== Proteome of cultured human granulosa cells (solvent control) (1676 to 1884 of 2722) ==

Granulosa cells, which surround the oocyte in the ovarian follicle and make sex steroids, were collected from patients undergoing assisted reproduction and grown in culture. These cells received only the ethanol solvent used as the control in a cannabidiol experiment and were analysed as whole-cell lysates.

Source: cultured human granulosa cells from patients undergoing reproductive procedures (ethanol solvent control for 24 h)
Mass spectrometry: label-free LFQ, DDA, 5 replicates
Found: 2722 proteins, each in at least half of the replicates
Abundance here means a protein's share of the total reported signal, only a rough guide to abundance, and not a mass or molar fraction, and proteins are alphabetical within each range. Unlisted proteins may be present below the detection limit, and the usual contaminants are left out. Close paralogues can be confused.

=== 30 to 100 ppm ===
ABHD12 (Lysophosphatidylserine lipase ABHD12) [Q8N2K0]
ABI1 (Abl interactor 1) [Q8IZP0]
ABRACL (Costars family protein ABRACL) [Q9P1F3]
ADK (Adenosine kinase) [P55263]
ADSL (Adenylosuccinate lyase) [P30566]
AKAP12 (A-kinase anchor protein 12) [Q02952]
ANO6 (Anoctamin-6) [Q4KMQ2]
ANPEP (Aminopeptidase N) [P15144]
APOL2 (Apolipoprotein L2) [Q9BQE5]
APOOL (MICOS complex subunit MIC27) [Q6UXV4]
APP (Amyloid-beta precursor protein) [P05067]
ARF5 (ADP-ribosylation factor 5) [P84085]
ARFGAP3 (ADP-ribosylation factor GTPase-activating protein 3) [Q9NP61]
ARHGAP17 (Rho GTPase-activating protein 17) [Q68EM7]
ARHGEF6 (Rho guanine nucleotide exchange factor 6) [Q15052]
ARL1 (ADP-ribosylation factor-like protein 1) [P40616]
ARPC5L (Actin-related protein 2/3 complex subunit 5-like protein) [Q9BPX5]
ARSA (Arylsulfatase A) [P15289]
ASPH (Aspartyl/asparaginyl beta-hydroxylase) [Q12797]
ATG3 (Ubiquitin-like-conjugating enzyme ATG3) [Q9NT62]
ATL2 (Atlastin-2) [Q8NHH9]
ATP6V1F (V-type proton ATPase subunit F) [Q16864]
ATXN10 (Ataxin-10) [Q9UBB4]
ATXN2 (Ataxin-2) [Q99700]
B3GAT3 (Galactosylgalactosylxylosylprotein 3-beta-glucuronosyltransferase 3) [O94766]
BAX (Apoptosis regulator BAX) [Q07812]
BST2 (Bone marrow stromal antigen 2) [Q10589]
CCDC6 (Coiled-coil domain-containing protein 6) [Q16204]
CD81 (CD81 antigen) [P60033]
CDK5 (Cyclin-dependent kinase 5) [Q00535]
CDK5RAP3 (CDK5 regulatory subunit-associated protein 3) [Q96JB5]
CERS2 (Ceramide synthase 2) [Q96G23]
CHD4 (Chromodomain-helicase-DNA-binding protein 4) [Q14839]
CHTOP (Chromatin target of PRMT1 protein) [Q9Y3Y2]
COL1A1 (Collagen alpha-1(I) chain) [P02452]
COL6A3 (Collagen alpha-3(VI) chain) [P12111]
COPS5 (COP9 signalosome complex subunit 5) [Q92905]
CPNE1 (Copine-1) [Q99829]
CRABP2 (Cellular retinoic acid-binding protein 2) [P29373]
CRELD1 (Protein disulfide isomerase CRELD1) [Q96HD1]
CSNK2A2 (Casein kinase II subunit alpha') [P19784]
CST3 (Cystatin-C) [P01034]
CTBP1 (C-terminal-binding protein 1) [Q13363]
CUL2 (Cullin-2) [Q13617]
CUL5 (Cullin-5) [Q93034]
CWC15 (Spliceosome-associated protein CWC15 homolog) [Q9P013]
CYRIB (CYFIP-related Rac1 interactor B) [Q9NUQ9]
CZIB (CXXC motif containing zinc binding protein) [Q9NWV4]
DBT (Lipoamide acyltransferase component of branched-chain alpha-keto acid dehydrogenase complex, mitochondrial) [P11182]
DCLK1 (Serine/threonine-protein kinase DCLK1) [O15075]
DFFA (DNA fragmentation factor subunit alpha) [O00273]
DHRS1 (Dehydrogenase/reductase SDR family member 1) [Q96LJ7]
DHRS7 (Dehydrogenase/reductase SDR family member 7) [Q9Y394]
DNAJC10 (DnaJ homolog subfamily C member 10) [Q8IXB1]
DNAJC8 (DnaJ homolog subfamily C member 8) [O75937]
DPM3 (Dolichol-phosphate mannosyltransferase subunit 3) [Q9P2X0]
EDIL3 (EGF-like repeat and discoidin I-like domain-containing protein 3) [O43854]
ENDOD1 (Endonuclease domain-containing 1 protein) [O94919]
EPS8 (Epidermal growth factor receptor kinase substrate 8) [Q12929]
ERLIN1 (Erlin-1) [O75477]
FAM98A (Protein FAM98A) [Q8NCA5]
FAM98B (Protein FAM98B) [Q52LJ0]
FECH (Ferrochelatase, mitochondrial) [P22830]
FGD4 (FYVE, RhoGEF and PH domain-containing protein 4) [Q96M96]
FXN (Frataxin, mitochondrial) [Q16595]
GABARAP/GABARAPL1 (Gamma-aminobutyric acid receptor-associated protein) [O95166]
GCDH (Glutaryl-CoA dehydrogenase, mitochondrial) [Q92947]
GCLM (Glutamate--cysteine ligase regulatory subunit) [P48507]
GCSH (Glycine cleavage system H protein, mitochondrial) [P23434]
GFUS (GDP-L-fucose synthase) [Q13630]
GGCT (Gamma-glutamylcyclotransferase) [O75223]
GIT2 (ARF GTPase-activating protein GIT2) [Q14161]
GLUL (Glutamine synthetase) [P15104]
GMPPA (Mannose-1-phosphate guanylyltransferase regulatory subunit alpha) [Q96IJ6]
GNA13 (Guanine nucleotide-binding protein subunit alpha-13) [Q14344]
GNAI1 (Guanine nucleotide-binding protein G(i) subunit alpha-1) [P63096]
GNAQ (Guanine nucleotide-binding protein G(q) subunit alpha) [P50148]
GNPDA1 (Glucosamine-6-phosphate deaminase 1) [P46926]
GOLGA3 (Golgin subfamily A member 3) [Q08378]
H6PD (GDH/6PGL endoplasmic bifunctional protein) [O95479]
HCFC1 (Host cell factor 1) [P51610]
HDAC2 (Histone deacetylase 2) [Q92769]
HDGFL2 (Hepatoma-derived growth factor-related protein 2) [Q7Z4V5]
HIGD1A (HIG1 domain family member 1A, mitochondrial) [Q9Y241]
IGF2BP2 (Insulin-like growth factor 2 mRNA-binding protein 2) [Q9Y6M1]
IMPA1 (Inositol monophosphatase 1) [P29218]
IPO9 (Importin-9) [Q96P70]
LAMP2 (Lysosome-associated membrane glycoprotein 2) [P13473]
LIMD1 (LIM domain-containing protein 1) [Q9UGP4]
LSM2 (U6 snRNA-associated Sm-like protein LSm2) [Q9Y333]
LSM6 (U6 snRNA-associated Sm-like protein LSm6) [P62312]
LYPLA2 (Acyl-protein thioesterase 2) [O95372]
MAOA (Amine oxidase [flavin-containing] A) [P21397]
MAT2B (Methionine adenosyltransferase 2 subunit beta) [Q9NZL9]
MGST3 (Glutathione S-transferase 3, mitochondrial) [O14880]
MRPS18B (Small ribosomal subunit protein mS40) [Q9Y676]
MRPS27 (Small ribosomal subunit protein mS27) [Q92552]
MRPS7 (Small ribosomal subunit protein uS7m) [Q9Y2R9]
MT-ATP8 (ATP synthase F(0) complex subunit 8) [P03928]
MYG1 (MYG1 exonuclease) [Q9HB07]
NAE1 (NEDD8-activating enzyme E1 regulatory subunit) [Q13564]
NAT10 (RNA cytidine acetyltransferase) [Q9H0A0]
NAXD (ATP-dependent (S)-NAD(P)H-hydrate dehydratase) [Q8IW45]
NCSTN (Nicastrin) [Q92542]
NDUFB1 (NADH dehydrogenase [ubiquinone] 1 beta subcomplex subunit 1) [O75438]
NDUFB3 (NADH dehydrogenase [ubiquinone] 1 beta subcomplex subunit 3) [O43676]
NDUFS7 (NADH dehydrogenase [ubiquinone] iron-sulfur protein 7, mitochondrial) [O75251]
NDUFV2 (NADH dehydrogenase [ubiquinone] flavoprotein 2, mitochondrial) [P19404]
NECTIN2 (Nectin-2) [Q92692]
NHP2 (H/ACA ribonucleoprotein complex subunit 2) [Q9NX24]
NME3 (Nucleoside diphosphate kinase 3) [Q13232]
NOLC1 (Nucleolar and coiled-body phosphoprotein 1) [Q14978]
NOMO1 (BOS complex subunit NOMO1) [Q15155]
NRAS (GTPase NRas) [P01111]
NUP205 (Nuclear pore complex protein Nup205) [Q92621]
NUP214 (Nuclear pore complex protein Nup214) [P35658]
OXA1L (Mitochondrial inner membrane protein OXA1L) [Q15070]
P3H4 (Endoplasmic reticulum protein SC65) [Q92791]
PABPN1 (Polyadenylate-binding protein 2) [Q86U42]
PAM (Peptidyl-glycine alpha-amidating monooxygenase) [P19021]
PAPSS1 (Bifunctional 3'-phosphoadenosine 5'-phosphosulfate synthase 1) [O43252]
PBDC1 (Protein PBDC1) [Q9BVG4]
PDLIM4 (PDZ and LIM domain protein 4) [P50479]
PFDN1 (Prefoldin subunit 1) [O60925]
PFDN6 (Prefoldin subunit 6) [O15212]
PHF5A (PHD finger-like domain-containing protein 5A) [Q7RTV0]
PHF6 (PHD finger protein 6) [Q8IWS0]
PIGS (GPI-anchor transamidase component PIGS) [Q96S52]
PLRG1 (Pleiotropic regulator 1) [O43660]
PLS1 (Plastin-1) [Q14651]
PMVK (Phosphomevalonate kinase) [Q15126]
POFUT2 (GDP-fucose protein O-fucosyltransferase 2) [Q9Y2G5]
PPP3CA (Protein phosphatase 3 catalytic subunit alpha) [Q08209]
PRAF2 (PRA1 family protein 2) [O60831]
PREB (Guanine nucleotide-exchange factor SEC12) [Q9HCU5]
PRPF40A (Pre-mRNA-processing factor 40 homolog A) [O75400]
PRPF6 (Pre-mRNA-processing factor 6) [O94906]
PRPSAP2 (Phosphoribosyl pyrophosphate synthase-associated protein 2) [O60256]
PRXL2A (Peroxiredoxin-like 2A) [Q9BRX8]
PSIP1 (PC4 and SFRS1-interacting protein) [O75475]
PSMB9 (Proteasome subunit beta type-9) [P28065]
PTGES (Prostaglandin E synthase) [O14684]
PTMA (Prothymosin alpha) [P06454]
PTPN11 (Tyrosine-protein phosphatase non-receptor type 11) [Q06124]
PURB (Transcriptional regulator protein Pur-beta) [Q96QR8]
RAD23A (UV excision repair protein RAD23 homolog A) [P54725]
RAD50 (DNA repair protein RAD50) [Q92878]
RAI14 (Ankycorbin) [Q9P0K7]
RALB (Ras-related protein Ral-B) [P11234]
RBM39 (RNA-binding protein 39) [Q14498]
RCN3 (Reticulocalbin-3) [Q96D15]
REXO2 (Oligoribonuclease, mitochondrial) [Q9Y3B8]
RNPS1 (RNA-binding protein with serine-rich domain 1) [Q15287]
RPA1 (Replication protein A 70 kDa DNA-binding subunit) [P27694]
RPA2 (Replication protein A 32 kDa subunit) [P15927]
RRAD (GTP-binding protein RAD) [P55042]
RSU1 (Ras suppressor protein 1) [Q15404]
SCYL1 (N-terminal kinase-like protein) [Q96KG9]
SDF2 (Stromal cell-derived factor 2) [Q99470]
SEC23B (Protein transport protein Sec23B) [Q15437]
SELENOF (Selenoprotein F) [O60613]
SEPTIN10 (Septin-10) [Q9P0V9]
SF3A2 (Splicing factor 3A subunit 2) [Q15428]
SGSH (N-sulphoglucosamine sulphohydrolase) [P51688]
SH2D4A (SH2 domain-containing protein 4A) [Q9H788]
SHTN1 (Shootin-1) [A0MZ66]
SIAE (Sialate O-acetylesterase) [Q9HAT2]
SKIC8 (Superkiller complex protein 8) [Q9GZS3]
SLC25A20 (Mitochondrial carnitine/acylcarnitine carrier protein) [O43772]
SLC30A1 (Proton-coupled zinc antiporter SLC30A1) [Q9Y6M5]
SMU1 (WD40 repeat-containing protein SMU1) [Q2TAY7]
SPCS1 (Signal peptidase complex subunit 1) [Q9Y6A9]
SPRYD4 (SPRY domain-containing protein 4) [Q8WW59]
SRC (Proto-oncogene tyrosine-protein kinase Src) [P12931]
SRP54 (Signal recognition particle subunit SRP54) [P61011]
ST3GAL4 (CMP-N-acetylneuraminate-beta-galactosamide-alpha-2,3-sialyltransferase 4) [Q11206]
STAMBP (STAM-binding protein) [O95630]
STMN1 (Stathmin) [P16949]
STUB1 (E3 ubiquitin-protein ligase CHIP) [Q9UNE7]
STX4 (Syntaxin-4) [Q12846]
SYNE2 (Nesprin-2) [Q8WXH0]
TCEA1 (Transcription elongation factor A protein 1) [P23193]
TCEAL3/TCEAL5/TCEAL6 (Transcription elongation factor A protein-like 3) [Q969E4]
TCF25 (Ribosome quality control complex subunit TCF25) [Q9BQ70]
TCIRG1 (V-type proton ATPase 116 kDa subunit a 3) [Q13488]
TGM2 (Protein-glutamine gamma-glutamyltransferase 2) [P21980]
TIPRL (TIP41-like protein) [O75663]
TMEM126A (Transmembrane protein 126A) [Q9H061]
TMEM165 (Putative divalent cation/proton antiporter TMEM165) [Q9HC07]
TMEM63B (Mechanosensitive cation channel TMEM63B) [Q5T3F8]
TMX2 (Thioredoxin-related transmembrane protein 2) [Q9Y320]
TOMM20 (Mitochondrial import receptor subunit TOM20 homolog) [Q15388]
TRIP6 (Thyroid receptor-interacting protein 6) [Q15654]
TSPO (Translocator protein) [P30536]
TUBA1C (Tubulin alpha-1C chain) [Q9BQE3]
TWF2 (Twinfilin-2) [Q6IBS0]
U2SURP (U2 snRNP-associated SURP motif-containing protein) [O15042]
UBA3 (NEDD8-activating enzyme E1 catalytic subunit) [Q8TBC4]
UBE2G2 (Ubiquitin-conjugating enzyme E2 G2) [P60604]
UBE2K (Ubiquitin-conjugating enzyme E2 K) [P61086]
UBXN1 (UBX domain-containing protein 1) [Q04323]
UMPS (Uridine 5'-monophosphate synthase) [P11172]
VBP1 (Prefoldin subunit 3) [P61758]
VPS4B (Vacuolar protein sorting-associated protein 4B) [O75351]
WDR18 (WD repeat-containing protein 18) [Q9BV38]
XPO7 (Exportin-7) [Q9UIA9]
YLPM1 (YLP motif-containing protein 1) [P49750]
ZFR (Zinc finger RNA-binding protein) [Q96KR1]
ZNF326 (DBIRD complex subunit ZNF326) [Q5BKZ1]